## Rattus norvegicus Cdh11 – Cadherin 11 [F1MAH6]

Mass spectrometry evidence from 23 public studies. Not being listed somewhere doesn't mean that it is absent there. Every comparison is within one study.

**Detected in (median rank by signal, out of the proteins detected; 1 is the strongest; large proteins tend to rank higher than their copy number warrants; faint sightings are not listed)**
• urine | #420 of 1900 (1 study)
• bone marrow mesenchymal stromal cells | #1400 of 7300 (1 study)
• kidney | #1700 of 7600 (2 studies, 880 to 2500)
• heart | #1800 of 4600 (3 studies, 980 to 4300)
• medial prefrontal cortex | #1800 of 4500 (1 study)
• nucleus accumbens | #2400 of 5900 (2 studies, 1700 to 3100)
• heart primordium | #2900 of 7200 (1 study)
• brain | #2700 of 6100 (2 studies, 1600 to 3800)
• spinal cord | #3100 of 7100 (1 study)
• hippocampus | #2800 of 5600 (5 studies, 1600 to 3600)
• right atrium | #3000 of 5700 (1 study)
• cortical neurons | #2700 of 4700 (1 study)
• glomerulus | #3300 of 6200 (1 study)
• left atrium | #3400 of 5600 (1 study)
• cerebellar white matter | #3300 of 4900 (1 study)
• frontal cortex | #3900 of 6700 (1 study)
• cerebellum molecular layer | #3500 of 5100 (1 study)
• neurointermediate lobe of pituitary | #4100 of 7000 (1 study)
• primitive heart tube | #4900 of 7100 (1 study)

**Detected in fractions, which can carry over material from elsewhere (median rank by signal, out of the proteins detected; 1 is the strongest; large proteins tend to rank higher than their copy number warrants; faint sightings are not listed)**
• L6 myoblasts, membranes | #220 of 6200 (1 study)
• hippocampus, synaptoneurosomes | #1000 of 3800 (1 study)

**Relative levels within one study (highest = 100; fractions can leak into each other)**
• right atrium 100, left atrium 56, left ventricle 14, right ventricle 13

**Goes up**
• Tbx18 transduction vs GFP transduction — neonatal rat ventricular myocytes in culture — 1.6x (n=5)

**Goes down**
• 1 day of differentiation vs undifferentiated myoblasts — membrane-enriched fraction of rat L6 myoblast cell line differentiated into myotubes — 1.5x (n=3)
• 3 days of differentiation vs undifferentiated myoblasts — membrane-enriched fraction of rat L6 myoblast cell line differentiated into myotubes — 2x (n=3)
• 7-day myotubes vs undifferentiated myoblasts — membrane-enriched fraction of rat L6 myoblast cell line differentiated into myotubes — 2.7x (n=3)

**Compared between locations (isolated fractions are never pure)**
• tubules vs glomeruli, after ex vivo perifusion — Rattus norvegicus — 8.2x lower (n=3)
• left atrium vs left ventricle — heart tissue of rats — 4.1x higher (n=3)
• right atrium vs right ventricle — heart tissue of rats — 6.4x higher (n=3)